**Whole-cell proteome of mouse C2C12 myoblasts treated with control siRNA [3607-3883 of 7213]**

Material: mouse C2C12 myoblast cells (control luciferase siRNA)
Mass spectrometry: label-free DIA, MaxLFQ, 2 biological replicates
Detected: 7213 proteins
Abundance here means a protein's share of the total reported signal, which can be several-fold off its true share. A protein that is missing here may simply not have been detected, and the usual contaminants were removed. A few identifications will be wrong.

| rank | gene | abundance (ppm) |
| --- | --- | --- |
| 3607 | Mrpl30 | 32 |
| 3608 | Chm | 32 |
| 3609 | Fgd3 | 32 |
| 3610 | Sorbs1 | 32 |
| 3611 | Znfx1 | 32 |
| 3612 | Med24 | 32 |
| 3613 | Med12 | 32 |
| 3614 | Hmces | 32 |
| 3615 | Dync2h1 | 32 |
| 3616 | Tmf1 | 32 |
| 3617 | Acox3 | 32 |
| 3618 | Ankle2 | 32 |
| 3619 | Jagn1 | 32 |
| 3620 | Vps33b | 32 |
| 3621 | Ppfia1 | 32 |
| 3622 | Eral1 | 32 |
| 3623 | Gins4 | 32 |
| 3624 | Trip4 | 32 |
| 3625 | Dstyk | 32 |
| 3626 | Rexo4 | 32 |
| 3627 | Tpst2 | 32 |
| 3628 | Prkar2a | 32 |
| 3629 | Ctdnep1 | 32 |
| 3630 | Lrba | 32 |
| 3631 | Osbpl2 | 32 |
| 3632 | Naa30 | 32 |
| 3633 | Xrn1 | 32 |
| 3634 | Ubp1 | 32 |
| 3635 | Smpd1 | 32 |
| 3636 | Pdzrn3 | 32 |
| 3637 | Eef1e1 | 32 |
| 3638 | Wdr70 | 32 |
| 3639 | Ltv1 | 32 |
| 3640 | Dhx34 | 32 |
| 3641 | Cyb5b | 32 |
| 3642 | Zfp292 | 32 |
| 3643 | Man2b2 | 32 |
| 3644 | Tapt1 | 32 |
| 3645 | Lgr6 | 32 |
| 3646 | Slc12a2 | 32 |
| 3647 | Rnf214 | 32 |
| 3648 | Kifbp | 32 |
| 3649 | Magi3 | 32 |
| 3650 | Rapgef1 | 32 |
| 3651 | Gne | 32 |
| 3652 | Ppil1 | 32 |
| 3653 | Bcs1l | 32 |
| 3654 | Agap3 | 32 |
| 3655 | Mtnd4 | 32 |
| 3656 | Mfsd1 | 32 |
| 3657 | Mtpap | 32 |
| 3658 | Itprip | 32 |
| 3659 | Lsm6 | 32 |
| 3660 | Lrrc58 | 32 |
| 3661 | Srd5a3 | 32 |
| 3662 | Csnk1d | 32 |
| 3663 | Txn2 | 32 |
| 3664 | Paox | 32 |
| 3665 | Tbl1xr1 | 32 |
| 3666 | Gtf3c1 | 32 |
| 3667 | Patz1 | 32 |
| 3668 | Sh3bgrl3 | 32 |
| 3669 | Prmt7 | 31 |
| 3670 | Cemip2 | 31 |
| 3671 | Hdac6 | 31 |
| 3672 | Mrps16 | 31 |
| 3673 | Shc1 | 31 |
| 3674 | Ubxn1 | 31 |
| 3675 | Zfyve19 | 31 |
| 3676 | Dynlrb1 | 31 |
| 3677 | Snx7 | 31 |
| 3678 | Ddx20 | 31 |
| 3679 | Nmt2 | 31 |
| 3680 | Endog | 31 |
| 3681 | Minpp1 | 31 |
| 3682 | Ccdc88a | 31 |
| 3683 | Trappc2 | 31 |
| 3684 | Ccdc137 | 31 |
| 3685 | Kif13b | 31 |
| 3686 | Micu1 | 31 |
| 3687 | Elp5 | 31 |
| 3688 | Trappc8 | 31 |
| 3689 | Cwc15 | 31 |
| 3690 | Cdc34 | 31 |
| 3691 | Noa1 | 31 |
| 3692 | Cdc42ep4 | 31 |
| 3693 | Hacd2 | 31 |
| 3694 | Yy1 | 31 |
| 3695 | Pik3c2a | 31 |
| 3696 | Snupn | 31 |
| 3697 | Psmg4 | 31 |
| 3698 | Mettl3 | 31 |
| 3699 | Slc7a6os | 31 |
| 3700 | Suz12 | 31 |
| 3701 | Heatr6 | 31 |
| 3702 | Nop14 | 31 |
| 3703 | Lsm14b | 31 |
| 3704 | Gopc | 31 |
| 3705 | Ndufa11 | 31 |
| 3706 | Musk | 31 |
| 3707 | Edf1 | 31 |
| 3708 | Orc4 | 31 |
| 3709 | Ranbp10 | 31 |
| 3710 | Kiaa2013 | 31 |
| 3711 | Scfd2 | 31 |
| 3712 | Atp9b | 31 |
| 3713 | Ppwd1 | 31 |
| 3714 | Fbxo4 | 31 |
| 3715 | Znf148 | 31 |
| 3716 | Dmap1 | 31 |
| 3717 | Nfic | 31 |
| 3718 | Zfpl1 | 31 |
| 3719 | Fnbp1 | 31 |
| 3720 | Trmt6 | 31 |
| 3721 | Tbk1 | 31 |
| 3722 | Gstm2 | 31 |
| 3723 | Jtb | 31 |
| 3724 | Mphosph10 | 31 |
| 3725 | Gde1 | 31 |
| 3726 | Cog4 | 31 |
| 3727 | Dhrsx | 31 |
| 3728 | Rrp1b | 31 |
| 3729 | Epn2 | 31 |
| 3730 | Ogn | 31 |
| 3731 | Trim25 | 31 |
| 3732 | Ppm1l | 31 |
| 3733 | Nfib | 31 |
| 3734 | Ppp1r10 | 31 |
| 3735 | Atrx | 31 |
| 3736 | Hsdl1 | 31 |
| 3737 | Chaf1b | 31 |
| 3738 | Cnot10 | 31 |
| 3739 | Kif14 | 31 |
| 3740 | Rbm7 | 30 |
| 3741 | Scly | 30 |
| 3742 | Rell1 | 30 |
| 3743 | Tjap1 | 30 |
| 3744 | Syk | 30 |
| 3745 | Gnb4 | 30 |
| 3746 | Becn1 | 30 |
| 3747 | Mapk12 | 30 |
| 3748 | Rabep2 | 30 |
| 3749 | Hspbap1 | 30 |
| 3750 | Zhx2 | 30 |
| 3751 | Plekhh2 | 30 |
| 3752 | Serhl | 30 |
| 3753 | Hikeshi | 30 |
| 3754 | Lin7c | 30 |
| 3755 | Ccny | 30 |
| 3756 | Cdk13 | 30 |
| 3757 | Pdpn | 30 |
| 3758 | Acsl1 | 30 |
| 3759 | Nagpa | 30 |
| 3760 | Scamp4 | 30 |
| 3761 | Zmiz1 | 30 |
| 3762 | Tbck | 30 |
| 3763 | Mafg | 30 |
| 3764 | Cltb | 30 |
| 3765 | Ngrn | 30 |
| 3766 | Numbl | 30 |
| 3767 | Pald1 | 30 |
| 3768 | Rapsn | 30 |
| 3769 | Shcbp1 | 30 |
| 3770 | Lemd3 | 30 |
| 3771 | Med17 | 30 |
| 3772 | Irs1 | 30 |
| 3773 | Rab11fip1 | 30 |
| 3774 | Rprd2 | 30 |
| 3775 | Ubqln1 | 30 |
| 3776 | Cog3 | 30 |
| 3777 | Spc25 | 30 |
| 3778 | Cant1 | 30 |
| 3779 | Uckl1 | 30 |
| 3780 | Xrcc1 | 30 |
| 3781 | Epg5 | 30 |
| 3782 | Slc25a29 | 30 |
| 3783 | Cog1 | 30 |
| 3784 | Snrnp27 | 30 |
| 3785 | Mlf2 | 30 |
| 3786 | Tarbp2 | 30 |
| 3787 | Ammecr1 | 30 |
| 3788 | Abhd16a | 30 |
| 3789 | Rbm6 | 30 |
| 3790 | Ttc5 | 30 |
| 3791 | Baz2b | 30 |
| 3792 | Ndfip1 | 30 |
| 3793 | Mrgbp | 30 |
| 3794 | Kidins220 | 30 |
| 3795 | Abracl | 30 |
| 3796 | Ankhd1 | 30 |
| 3797 | Rngtt | 30 |
| 3798 | Coa7 | 30 |
| 3799 | Elp2 | 30 |
| 3800 | Prkd2 | 30 |
| 3801 | Mfsd5 | 30 |
| 3802 | Riok1 | 30 |
| 3803 | Crat | 30 |
| 3804 | Mrpl41 | 30 |
| 3805 | Afg1l | 29 |
| 3806 | Arhgef17 | 29 |
| 3807 | Popdc1 | 29 |
| 3808 | Prdm2 | 29 |
| 3809 | Reep3 | 29 |
| 3810 | Lpcat4 | 29 |
| 3811 | Mob2 | 29 |
| 3812 | Aldh6a1 | 29 |
| 3813 | Tapbpl | 29 |
| 3814 | Faim | 29 |
| 3815 | Mtmr1 | 29 |
| 3816 | Ddx51 | 29 |
| 3817 | Lamtor2 | 29 |
| 3818 | Utp18 | 29 |
| 3819 | Med23 | 29 |
| 3820 | Elovl1 | 29 |
| 3821 | Mtmr9 | 29 |
| 3822 | Hsd17b7 | 29 |
| 3823 | Pak1ip1 | 29 |
| 3824 | Gk | 29 |
| 3825 | Wdr55 | 29 |
| 3826 | Mthfsl | 29 |
| 3827 | Il10rb | 29 |
| 3828 | Il6st | 29 |
| 3829 | Pomgnt1 | 29 |
| 3830 | Arhgap5 | 29 |
| 3831 | Atm | 29 |
| 3832 | Anapc10 | 29 |
| 3833 | Rabgef1 | 29 |
| 3834 | Smarcd2 | 29 |
| 3835 | Ankrd28 | 29 |
| 3836 | Sh2b1 | 29 |
| 3837 | D17h6s53e | 29 |
| 3838 | Cox5b | 29 |
| 3839 | Pus7 | 29 |
| 3840 | Dym | 29 |
| 3841 | Agpat3 | 29 |
| 3842 | Ankzf1 | 29 |
| 3843 | Septin6 | 29 |
| 3844 | Commd9 | 29 |
| 3845 | Cdk12 | 29 |
| 3846 | Stx5 | 29 |
| 3847 | Lrrc8a | 29 |
| 3848 | Rbm4b | 29 |
| 3849 | Rab22a | 29 |
| 3850 | Ncbp2 | 29 |
| 3851 | Atg16l1 | 29 |
| 3852 | Atp6ap1 | 29 |
| 3853 | Erap1 | 29 |
| 3854 | Isy1 | 29 |
| 3855 | Patl1 | 29 |
| 3856 | Trappc2l | 29 |
| 3857 | Surf2 | 29 |
| 3858 | Ppil3 | 29 |
| 3859 | Secisbp2l | 29 |
| 3860 | Gan | 29 |
| 3861 | Zdhhc13 | 28 |
| 3862 | Dck | 28 |
| 3863 | Lars2 | 28 |
| 3864 | Colec12 | 28 |
| 3865 | Ddx10 | 28 |
| 3866 | Dpf2 | 28 |
| 3867 | Dock6 | 28 |
| 3868 | Fam234a | 28 |
| 3869 | Runx2 | 28 |
| 3870 | Hspb6 | 28 |
| 3871 | Hs2st1 | 28 |
| 3872 | Sox9 | 28 |
| 3873 | Slc25a51 | 28 |
| 3874 | Mex3d | 28 |
| 3875 | Kti12 | 28 |
| 3876 | Prpf38a | 28 |
| 3877 | Ppp1r13l | 28 |
| 3878 | Cfap418 | 28 |
| 3879 | Hps5 | 28 |
| 3880 | Ankmy2 | 28 |
| 3881 | Rhod | 28 |
| 3882 | Zeb2 | 28 |
| 3883 | Commd3 | 28 |